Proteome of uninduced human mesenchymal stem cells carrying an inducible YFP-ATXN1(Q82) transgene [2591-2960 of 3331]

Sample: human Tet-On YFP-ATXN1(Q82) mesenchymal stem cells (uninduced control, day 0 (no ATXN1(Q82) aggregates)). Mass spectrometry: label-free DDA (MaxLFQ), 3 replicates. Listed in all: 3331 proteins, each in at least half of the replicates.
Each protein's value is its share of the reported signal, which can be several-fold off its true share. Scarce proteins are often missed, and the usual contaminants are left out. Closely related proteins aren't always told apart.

gene	protein_name	abundance (ppm)	seen_in
RDH14	Retinol dehydrogenase 14	9.3	3/3
SHOC2	Leucine-rich repeat protein SHOC-2	9.3	3/3
COG5	Conserved oligomeric Golgi complex subunit 5	9.2	3/3
CYB5R2	NADH-cytochrome b5 reductase 2	9.2	3/3
CLCC1	Chloride channel CLIC-like protein 1	9.2	3/3
COL4A2	Collagen alpha-2(IV) chain	9.2	3/3
DSG2	Desmoglein-2	9.2	3/3
GALNT7	N-acetylgalactosaminyltransferase 7	9.2	3/3
ARHGAP5	Rho GTPase-activating protein 5	9.2	3/3
KCMF1	E3 ubiquitin-protein ligase KCMF1	9.2	3/3
MAGED1	Melanoma-associated antigen D1	9.1	3/3
CLPP	ATP-dependent Clp protease proteolytic subunit, mitochondrial	9.1	3/3
ATG4B	Cysteine protease ATG4B	9.1	3/3
DOCK5	Dedicator of cytokinesis protein 5	9.1	3/3
COX7A2L	Cytochrome c oxidase subunit 7A2-like, mitochondrial	9.1	3/3
CBX5	Chromobox protein homolog 5	9.1	3/3
SOAT1	Sterol O-acyltransferase 1	9.1	3/3
DDAH1	N(G),N(G)-dimethylarginine dimethylaminohydrolase 1	9.1	3/3
PHF5A	PHD finger-like domain-containing protein 5A	9	3/3
DNAJC1	DnaJ homolog subfamily C member 1	9	3/3
VMP1	Vacuole membrane protein 1	9	3/3
PRPSAP2	Phosphoribosyl pyrophosphate synthase-associated protein 2	9	3/3
SNRNP40	U5 small nuclear ribonucleoprotein 40 kDa protein	8.9	3/3
NDUFAF2	NADH dehydrogenase [ubiquinone] 1 alpha subcomplex assembly factor 2	8.9	3/3
PTK2	Focal adhesion kinase 1	8.9	3/3
PPP1R12C	Protein phosphatase 1 regulatory subunit 12C	8.9	3/3
GPR89B/GPR89A	Golgi pH regulator B	8.9	3/3
DDX23	Probable ATP-dependent RNA helicase DDX23	8.8	3/3
BIN1	Myc box-dependent-interacting protein 1	8.8	3/3
GSK3A	Glycogen synthase kinase-3 alpha	8.8	3/3
PIGK	GPI-anchor transamidase	8.8	3/3
SLC2A3/SLC2A14	Solute carrier family 2, facilitated glucose transporter member 3	8.8	3/3
SMAP	Small acidic protein	8.7	3/3
HMMR	Hyaluronan mediated motility receptor	8.7	3/3
HECTD1	E3 ubiquitin-protein ligase HECTD1	8.7	3/3
QPCTL	Glutaminyl-peptide cyclotransferase-like protein	8.7	3/3
NPM3	Nucleoplasmin-3	8.6	3/3
ZFR	Zinc finger RNA-binding protein	8.6	3/3
SRC/YES1	Proto-oncogene tyrosine-protein kinase Src	8.6	3/3
RAB22A	Ras-related protein Rab-22A	8.6	3/3
HMGN1	Non-histone chromosomal protein HMG-14	8.6	3/3
RNASET2	Ribonuclease T2	8.5	3/3
CIAPIN1	Anamorsin	8.5	3/3
MRPL39	Large ribosomal subunit protein mL39	8.5	3/3
SNX5	Sorting nexin-5	8.5	2/3
COMMD1	COMM domain-containing protein 1	8.5	3/3
FECH	Ferrochelatase, mitochondrial	8.4	3/3
SYNM	Synemin	8.4	3/3
SNAPIN	SNARE-associated protein Snapin	8.4	3/3
MT-ND5	NADH-ubiquinone oxidoreductase chain 5	8.4	3/3
ARL2	ADP-ribosylation factor-like protein 2	8.4	3/3
STX18	Syntaxin-18	8.4	3/3
FNDC3A	Fibronectin type-III domain-containing protein 3A	8.3	3/3
TFCP2	Alpha-globin transcription factor CP2	8.3	3/3
ARMC10	Armadillo repeat-containing protein 10	8.3	3/3
PRPF4	U4/U6 small nuclear ribonucleoprotein Prp4	8.3	3/3
NDUFA11	NADH dehydrogenase [ubiquinone] 1 alpha subcomplex subunit 11	8.3	3/3
PRKAB1	5'-AMP-activated protein kinase subunit beta-1	8.3	3/3
SSU72	RNA polymerase II subunit A C-terminal domain phosphatase SSU72	8.3	3/3
ACY1	Aminoacylase-1	8.3	3/3
SSH3	Protein phosphatase Slingshot homolog 3	8.3	3/3
MRPL21	Large ribosomal subunit protein bL21m	8.3	3/3
MRPL16	Large ribosomal subunit protein uL16m	8.3	3/3
SPON2	Spondin-2	8.2	3/3
PYCR3	Pyrroline-5-carboxylate reductase 3	8.2	3/3
JMJD6	Bifunctional arginine demethylase and lysyl-hydroxylase JMJD6	8.2	3/3
DDR2	Discoidin domain-containing receptor 2	8.2	3/3
SPG21	Maspardin	8.2	3/3
TMEM65	Transmembrane protein 65	8.1	3/3
MRPS31	Small ribosomal subunit protein mS31	8.1	3/3
MYO5A	Unconventional myosin-Va	8.1	3/3
NOTCH2	Neurogenic locus notch homolog protein 2	8.1	3/3
GOLPH3/GOLPH3L	Golgi phosphoprotein 3	8.1	3/3
NOL6	Nucleolar protein 6	8.1	3/3
SNX4	Sorting nexin-4	8.1	3/3
WDR75	WD repeat-containing protein 75	8.1	3/3
GLA	Alpha-galactosidase A	8	3/3
SIPA1L1	Signal-induced proliferation-associated 1-like protein 1	8	3/3
BCL10	B-cell lymphoma/leukemia 10	8	3/3
AARSD1	Alanyl-tRNA editing protein Aarsd1	8	3/3
TSC22D2	TSC22 domain family protein 2	8	3/3
HABP4	Intracellular hyaluronan-binding protein 4	8	3/3
CSNK1A1/CSNK1A1L	Casein kinase I isoform alpha	8	3/3
WDR82	WD repeat-containing protein 82	8	3/3
PPP4R1	Serine/threonine-protein phosphatase 4 regulatory subunit 1	8	3/3
TRIM5	Tripartite motif-containing protein 5	8	3/3
PRRC2A	Protein PRRC2A	7.9	3/3
SNW1	SNW domain-containing protein 1	7.9	3/3
DNPH1	5-hydroxymethyl-dUMP N-hydrolase	7.9	3/3
VAMP7	Vesicle-associated membrane protein 7	7.9	3/3
GK/GK2/GK3	Glycerol kinase	7.9	3/3
STAT2	Signal transducer and activator of transcription 2	7.9	3/3
GALNS	N-acetylgalactosamine-6-sulfatase	7.9	3/3
POLR1C	DNA-directed RNA polymerases I and III subunit RPAC1	7.9	3/3
DIS3	Exosome complex exonuclease RRP44	7.8	3/3
RAB8B	Ras-related protein Rab-8B	7.8	3/3
BCAS2	Pre-mRNA-splicing factor SPF27	7.8	3/3
TNPO3	Transportin-3	7.8	3/3
RILPL1	RILP-like protein 1	7.8	3/3
ALDOC	Fructose-bisphosphate aldolase C	7.8	3/3
CHMP2A	Charged multivesicular body protein 2a	7.8	2/3
GET4	Golgi to ER traffic protein 4 homolog	7.8	3/3
SRRM1	Serine/arginine repetitive matrix protein 1	7.8	3/3
TRMT1	tRNA (guanine(26)-N(2))-dimethyltransferase	7.8	3/3
ANO6	Anoctamin-6	7.7	3/3
NME4	Nucleoside diphosphate kinase, mitochondrial	7.7	3/3
ITCH	E3 ubiquitin-protein ligase Itchy homolog	7.7	3/3
GLRX5	Glutaredoxin-related protein 5, mitochondrial	7.7	3/3
NHERF1	Na(+)/H(+) exchange regulatory cofactor NHE-RF1	7.7	3/3
GGCT	Gamma-glutamylcyclotransferase	7.7	3/3
GNL3	Guanine nucleotide-binding protein-like 3	7.7	3/3
PKN1	Serine/threonine-protein kinase N1	7.7	3/3
MRPS12	Small ribosomal subunit protein uS12m	7.7	3/3
PDE4DIP	Myomegalin	7.6	3/3
MRPS9	Small ribosomal subunit protein uS9m	7.6	3/3
TNFRSF10B	Tumor necrosis factor receptor superfamily member 10B	7.6	3/3
SMARCA1/SMARCA5	SWI/SNF-related matrix-associated actin-dependent regulator of chromatin subfamily A member 1	7.6	3/3
NDUFS6	NADH dehydrogenase [ubiquinone] iron-sulfur protein 6, mitochondrial	7.6	3/3
NUDCD2	NudC domain-containing protein 2	7.6	3/3
PPID	Peptidyl-prolyl cis-trans isomerase D	7.6	3/3
LRP10	Low-density lipoprotein receptor-related protein 10	7.6	3/3
USP39	Ubiquitin carboxyl-terminal hydrolase 39	7.6	3/3
GRN	Progranulin	7.6	3/3
STAM2	Signal transducing adapter molecule 2	7.6	3/3
RRP9	U3 small nucleolar RNA-interacting protein 2	7.5	3/3
BICD2	Protein bicaudal D homolog 2	7.5	3/3
GALNT6	Polypeptide N-acetylgalactosaminyltransferase 6	7.4	3/3
MRPL23	Large ribosomal subunit protein uL23m	7.4	3/3
GPNMB	Transmembrane glycoprotein NMB	7.4	3/3
SLC12A9	Solute carrier family 12 member 9	7.4	3/3
RNF14	E3 ubiquitin-protein ligase RNF14	7.4	3/3
TRIM22	E3 ubiquitin-protein ligase TRIM22	7.3	3/3
MLLT11	Protein AF1q	7.3	3/3
RANBP3	Ran-binding protein 3	7.3	3/3
CTBS	Di-N-acetylchitobiase	7.3	3/3
SEMA7A	Semaphorin-7A	7.3	3/3
EMC4	ER membrane protein complex subunit 4	7.3	3/3
NUDT9	ADP-ribose pyrophosphatase, mitochondrial	7.3	3/3
MRPL2	Large ribosomal subunit protein uL2m	7.2	3/3
CARS2	Probable cysteine--tRNA ligase, mitochondrial	7.2	3/3
FAM91A1	Protein FAM91A1	7.2	3/3
MGAT2	Alpha-1,6-mannosyl-glycoprotein 2-beta-N-acetylglucosaminyltransferase	7.2	3/3
DDX39A	ATP-dependent RNA helicase DDX39A	7.2	3/3
ACTG2	Actin, gamma-enteric smooth muscle	7.2	3/3
MRPL28	Large ribosomal subunit protein bL28m	7.1	3/3
SIAE	Sialate O-acetylesterase	7.1	3/3
SLTM	SAFB-like transcription modulator	7.1	3/3
ANTXR2	Anthrax toxin receptor 2	7	3/3
HDHD2	Haloacid dehalogenase-like hydrolase domain-containing protein 2	7	3/3
NOL7	U3 small nucleolar RNA-associated protein NOL7	7	3/3
KDSR	3-ketodihydrosphingosine reductase	7	3/3
PHLDB2	Pleckstrin homology-like domain family B member 2	7	3/3
SMAP2	Stromal membrane-associated protein 2	7	3/3
NASP	Nuclear autoantigenic sperm protein	7	3/3
ACADSB	Short/branched chain specific acyl-CoA dehydrogenase, mitochondrial	7	3/3
ARHGEF10	Rho guanine nucleotide exchange factor 10	6.9	3/3
GSTZ1	Maleylacetoacetate isomerase	6.9	3/3
PHLDA1	Pleckstrin homology-like domain family A member 1	6.9	3/3
RPRD1A	Regulation of nuclear pre-mRNA domain-containing protein 1A	6.9	2/3
GBP2	Guanylate-binding protein 2	6.9	3/3
MIPEP	Mitochondrial intermediate peptidase	6.9	3/3
TSC1	Hamartin	6.9	3/3
TBRG4	FAST kinase domain-containing protein 4	6.9	3/3
SLC35E1	Solute carrier family 35 member E1	6.9	3/3
BABAM2	BRISC and BRCA1-A complex member 2	6.9	3/3
NUP43	Nucleoporin Nup43	6.9	3/3
ZNRD2	Protein ZNRD2	6.8	3/3
FAM177A1	Protein FAM177A1	6.8	3/3
AASS	Alpha-aminoadipic semialdehyde synthase, mitochondrial	6.8	3/3
B3GAT3	Galactosylgalactosylxylosylprotein 3-beta-glucuronosyltransferase 3	6.8	3/3
CDH13	Cadherin-13	6.7	3/3
C8orf82	UPF0598 protein C8orf82	6.7	3/3
DDX27	Probable ATP-dependent RNA helicase DDX27	6.7	3/3
GLMP	Glycosylated lysosomal membrane protein	6.7	3/3
UBE4B	Ubiquitin conjugation factor E4 B	6.7	3/3
NIPSNAP2	Protein NipSnap homolog 2	6.7	3/3
TCEA1/TCEA2	Transcription elongation factor A protein 1	6.6	3/3
BAG5	BAG family molecular chaperone regulator 5	6.6	3/3
PTPN14	Tyrosine-protein phosphatase non-receptor type 14	6.6	3/3
MOSPD2	Motile sperm domain-containing protein 2	6.6	3/3
FADD	FAS-associated death domain protein	6.6	3/3
MRPS28	Small ribosomal subunit protein bS1m	6.6	3/3
TP53RK	EKC/KEOPS complex subunit TP53RK	6.6	3/3
TPRG1L	Tumor protein p63-regulated gene 1-like protein	6.6	3/3
ENDOD1	Endonuclease domain-containing 1 protein	6.6	3/3
TBCE	Tubulin-specific chaperone E	6.6	3/3
CLPB	Mitochondrial disaggregase	6.6	3/3
LRSAM1	E3 ubiquitin-protein ligase LRSAM1	6.6	3/3
CRABP2	Cellular retinoic acid-binding protein 2	6.6	3/3
OSBPL9	Oxysterol-binding protein-related protein 9	6.6	3/3
LARP4B	La-related protein 4B	6.5	3/3
SUMF1	Formylglycine-generating enzyme	6.5	3/3
GON7	EKC/KEOPS complex subunit GON7	6.5	3/3
RHOT1	Mitochondrial Rho GTPase 1	6.5	3/3
TAP1	Antigen peptide transporter 1	6.5	3/3
BST1	ADP-ribosyl cyclase/cyclic ADP-ribose hydrolase 2	6.5	3/3
LPCAT1	Lysophosphatidylcholine acyltransferase 1	6.5	3/3
BMS1	Ribosome biogenesis protein BMS1 homolog	6.5	3/3
PAM16	Mitochondrial import inner membrane translocase subunit TIM16	6.4	3/3
MRPS35	Small ribosomal subunit protein mS35	6.4	3/3
RASSF3	Ras association domain-containing protein 3	6.4	3/3
RAP2B	Ras-related protein Rap-2b	6.4	3/3
MCCC1	Methylcrotonoyl-CoA carboxylase subunit alpha, mitochondrial	6.4	3/3
GNL2	Nucleolar GTP-binding protein 2	6.4	3/3
CDK6	Cyclin-dependent kinase 6	6.4	3/3
PI4KA	Phosphatidylinositol 4-kinase alpha	6.4	3/3
CDS2	Phosphatidate cytidylyltransferase 2	6.4	3/3
SPNS1	Protein spinster homolog 1	6.4	3/3
OXA1L	Mitochondrial inner membrane protein OXA1L	6.3	3/3
MRPS17	Small ribosomal subunit protein uS17m	6.3	3/3
TMEM181	Transmembrane protein 181	6.3	3/3
SNX8	Sorting nexin-8	6.2	3/3
BUD31	Protein BUD31 homolog	6.2	3/3
SMURF2	E3 ubiquitin-protein ligase SMURF2	6.2	3/3
FHIP2A	FHF complex subunit HOOK interacting protein 2A	6.2	3/3
RABGEF1	Rab5 GDP/GTP exchange factor	6.2	3/3
VPS37A	Vacuolar protein sorting-associated protein 37A	6.2	3/3
ATAD3B	ATPase family AAA domain-containing protein 3B	6.2	3/3
PIGU	GPI-anchor transamidase component PIGU	6.2	3/3
HMBS	Porphobilinogen deaminase	6.2	3/3
TCAF1	TRPM8 channel-associated factor 1	6.1	3/3
ZRANB2	Zinc finger Ran-binding domain-containing protein 2	6.1	3/3
LSM3	U6 snRNA-associated Sm-like protein LSm3	6.1	2/3
IDUA	Alpha-L-iduronidase	6.1	3/3
UQCC2	Ubiquinol-cytochrome c reductase complex assembly factor 2	6.1	3/3
SNAP29	Synaptosomal-associated protein 29	6.1	3/3
RARS2	Probable arginine--tRNA ligase, mitochondrial	6.1	3/3
OCIAD2	OCIA domain-containing protein 2	6.1	3/3
GNAI1	Guanine nucleotide-binding protein G(i) subunit alpha-1	6.1	3/3
MRPL41	Large ribosomal subunit protein mL41	6.1	3/3
NEDD4	E3 ubiquitin-protein ligase NEDD4	6	3/3
RNF213	E3 ubiquitin-protein ligase RNF213	6	3/3
TMEM126A	Transmembrane protein 126A	6	3/3
AGO2	Protein argonaute-2	6	3/3
SLK	STE20-like serine/threonine-protein kinase	6	3/3
GALNT1	Polypeptide N-acetylgalactosaminyltransferase 1	6	3/3
FTO	Alpha-ketoglutarate-dependent dioxygenase FTO	6	3/3
GIT1	ARF GTPase-activating protein GIT1	6	3/3
COG1	Conserved oligomeric Golgi complex subunit 1	5.9	3/3
LYPLAL1	Lysophospholipase-like protein 1	5.9	3/3
TBC1D13	TBC1 domain family member 13	5.9	3/3
ALAD	Delta-aminolevulinic acid dehydratase	5.9	3/3
RPL7L1	Ribosomal protein uL30-like	5.9	3/3
NUDCD3	NudC domain-containing protein 3	5.9	3/3
KCTD5	BTB/POZ domain-containing protein KCTD5	5.9	3/3
DHCR24	Delta(24)-sterol reductase	5.9	3/3
NOP16	Nucleolar protein 16	5.9	3/3
GFM2	Ribosome-releasing factor 2, mitochondrial	5.9	3/3
GGCX	Vitamin K-dependent gamma-carboxylase	5.9	3/3
SCYL2	SCY1-like protein 2	5.8	3/3
EPN2	Epsin-2	5.8	3/3
DESI1	Desumoylating isopeptidase 1	5.8	3/3
NUP37	Nucleoporin Nup37	5.8	3/3
BOP1	Ribosome biogenesis protein BOP1	5.8	3/3
YIPF6	Protein YIPF6	5.8	3/3
EIF4E2	Eukaryotic translation initiation factor 4E type 2	5.8	3/3
IPO11	Importin-11	5.8	3/3
EDC3	Enhancer of mRNA-decapping protein 3	5.8	3/3
BPHL	Serine hydrolase BPHL	5.7	3/3
DARS2	Aspartate--tRNA ligase, mitochondrial	5.7	3/3
RABIF	Guanine nucleotide exchange factor MSS4	5.7	3/3
ARMCX2	Armadillo repeat-containing X-linked protein 2	5.7	3/3
RPAP3	RNA polymerase II-associated protein 3	5.7	3/3
PLPP1	Phospholipid phosphatase 1	5.7	3/3
PCNP	PEST proteolytic signal-containing nuclear protein	5.7	3/3
VAV2	Guanine nucleotide exchange factor VAV2	5.7	3/3
CSNK1D/CSNK1E	Casein kinase I isoform delta	5.7	3/3
VPS26B	Vacuolar protein sorting-associated protein 26B	5.6	3/3
DBT	Lipoamide acyltransferase component of branched-chain alpha-keto acid dehydrogenase complex, mitochondrial	5.6	3/3
UBE3A	Ubiquitin-protein ligase E3A	5.6	3/3
SLC25A20	Mitochondrial carnitine/acylcarnitine carrier protein	5.6	3/3
NDE1/NDEL1	Nuclear distribution protein nudE homolog 1	5.6	3/3
NOC2L	Nucleolar complex protein 2 homolog	5.6	3/3
SLC38A1	Sodium-coupled neutral amino acid symporter 1	5.6	3/3
SCO1	Protein SCO1 homolog, mitochondrial	5.6	3/3
LAMB2	Laminin subunit beta-2	5.6	3/3
TBK1	Serine/threonine-protein kinase TBK1	5.6	3/3
ELAC2	Zinc phosphodiesterase ELAC protein 2	5.6	3/3
RNMT	mRNA cap guanine-N(7) methyltransferase	5.6	3/3
WDR45B	WD repeat domain phosphoinositide-interacting protein 3	5.6	3/3
HRAS	GTPase HRas	5.6	3/3
ELP3	Elongator complex protein 3	5.6	3/3
MRPL1	Large ribosomal subunit protein uL1m	5.6	3/3
MRPS5	Small ribosomal subunit protein uS5m	5.5	3/3
PAIP2	Polyadenylate-binding protein-interacting protein 2	5.5	3/3
RABEP1	Rab GTPase-binding effector protein 1	5.5	3/3
MRPL38	Large ribosomal subunit protein mL38	5.5	3/3
MT-ND1	NADH-ubiquinone oxidoreductase chain 1	5.5	3/3
EXOSC2	Exosome complex component RRP4	5.5	3/3
FAS	Tumor necrosis factor receptor superfamily member 6	5.5	3/3
MRPS25	Small ribosomal subunit protein mS25	5.5	3/3
TMEM179B	Transmembrane protein 179B	5.5	3/3
PHKB	Phosphorylase b kinase regulatory subunit beta	5.5	2/3
BSDC1	BSD domain-containing protein 1	5.5	3/3
ARMC1	Armadillo repeat-containing protein 1	5.4	3/3
MAP4K5	Mitogen-activated protein kinase kinase kinase kinase 5	5.4	3/3
EXOSC10	Exosome complex component 10	5.4	3/3
MIEN1	Migration and invasion enhancer 1	5.4	3/3
OCRL	Inositol polyphosphate 5-phosphatase OCRL	5.4	3/3
PRKAB2	5'-AMP-activated protein kinase subunit beta-2	5.4	3/3
PANX1	Pannexin-1	5.4	3/3
RPRD1B	Regulation of nuclear pre-mRNA domain-containing protein 1B	5.4	3/3
TMEM192	Transmembrane protein 192	5.4	3/3
JAK1	Tyrosine-protein kinase JAK1	5.4	3/3
MRPL55	Large ribosomal subunit protein mL55	5.3	3/3
FBXO7	F-box only protein 7	5.3	3/3
BRCC3	Lys-63-specific deubiquitinase BRCC36	5.3	3/3
NCS1	Neuronal calcium sensor 1	5.3	3/3
PTS	6-pyruvoyl tetrahydrobiopterin synthase	5.3	3/3
ELOVL1	Very long chain fatty acid elongase 1	5.3	3/3
CUX1	Homeobox protein cut-like 1	5.3	3/3
GADD45GIP1	Large ribosomal subunit protein mL64	5.3	3/3
SUPT5H	Transcription elongation factor SPT5	5.3	3/3
DNAJA3	DnaJ homolog subfamily A member 3, mitochondrial	5.3	3/3
MRPL48	Large ribosomal subunit protein mL48	5.3	3/3
LYAR	Cell growth-regulating nucleolar protein	5.3	3/3
CLNS1A	Methylosome subunit pICln	5.3	3/3
MRPS16	Small ribosomal subunit protein bS16m	5.3	3/3
QPRT	Nicotinate-nucleotide pyrophosphorylase [carboxylating]	5.3	3/3
SCFD2	Sec1 family domain-containing protein 2	5.3	3/3
ERG28	Ergosterol biosynthetic protein 28 homolog	5.3	3/3
CLN5	Bis(monoacylglycero)phosphate synthase CLN5	5.2	3/3
RRM1	Ribonucleoside-diphosphate reductase large subunit	5.2	3/3
SDF2L1	Stromal cell-derived factor 2-like protein 1	5.2	3/3
CDC42BPA	Serine/threonine-protein kinase MRCK alpha	5.2	3/3
EIF2B5	Translation initiation factor eIF2B subunit epsilon	5.2	3/3
MRPL24	Large ribosomal subunit protein uL24m	5.2	3/3
PPP1R8	Nuclear inhibitor of protein phosphatase 1	5.2	3/3
NAT14	Probable N-acetyltransferase 14	5.2	3/3
RAB43	Ras-related protein Rab-43	5.2	3/3
ABRAXAS2	BRISC complex subunit Abraxas 2	5.2	3/3
ITPR3	Inositol 1,4,5-trisphosphate-gated calcium channel ITPR3	5.1	3/3
MRPL27	Large ribosomal subunit protein bL27m	5.1	3/3
GPC6	Glypican-6	5.1	3/3
CYTH2/CYTH3/CYTH1	Cytohesin-2	5.1	3/3
TMEM47	Transmembrane protein 47	5.1	3/3
PTGFRN	Prostaglandin F2 receptor negative regulator	5.1	3/3
RAD50	DNA repair protein RAD50	5	3/3
LARP7	La-related protein 7	5	3/3
CLUH	Clustered mitochondria protein homolog	5	3/3
NDUFA7	NADH dehydrogenase [ubiquinone] 1 alpha subcomplex subunit 7	5	3/3
CNOT9	CCR4-NOT transcription complex subunit 9	5	3/3
RND3	Rho-related GTP-binding protein RhoE	5	3/3
VPS11	Vacuolar protein sorting-associated protein 11 homolog	5	3/3
PCYOX1L	Prenylcysteine oxidase 1-like	5	3/3
TFPI2	Tissue factor pathway inhibitor 2	4.9	3/3
HK2	Hexokinase-2	4.9	3/3
LRBA	Lipopolysaccharide-responsive and beige-like anchor protein	4.9	3/3
TTYH3	Protein tweety homolog 3	4.9	3/3
MTOR	Serine/threonine-protein kinase mTOR	4.9	3/3
MRPS14	Small ribosomal subunit protein uS14m	4.9	3/3
MYO18A	Unconventional myosin-XVIIIa	4.9	3/3
RRS1	Ribosome biogenesis regulatory protein homolog	4.9	3/3
EMC8	ER membrane protein complex subunit 8	4.9	3/3
RHOT2	Mitochondrial Rho GTPase 2	4.9	3/3
DHRS7B	Dehydrogenase/reductase SDR family member 7B	4.9	3/3
ZNF622	Cytoplasmic 60S subunit biogenesis factor ZNF622	4.9	3/3
LGALS8	Galectin-8	4.9	3/3
NUP58	Nucleoporin p58/p45	4.9	3/3
EHBP1L1	EH domain-binding protein 1-like protein 1	4.9	3/3
ULBP2/RAET1L/RAET1G	UL16-binding protein 2	4.9	3/3
H1-10	Histone H1.10	4.9	3/3
NOL11	Nucleolar protein 11	4.8	3/3
NCK1	SH2/SH3 adapter protein NCK1	4.8	3/3
NFU1	NFU1 iron-sulfur cluster scaffold homolog, mitochondrial	4.8	3/3
PLEKHA2	Pleckstrin homology domain-containing family A member 2	4.8	3/3
MFN2	Mitofusin-2	4.8	3/3
SLC25A22/SLC25A18	Mitochondrial glutamate carrier 1	4.8	3/3
PUM1	Pumilio homolog 1	4.8	3/3
CCNDBP1	Cyclin-D1-binding protein 1	4.8	3/3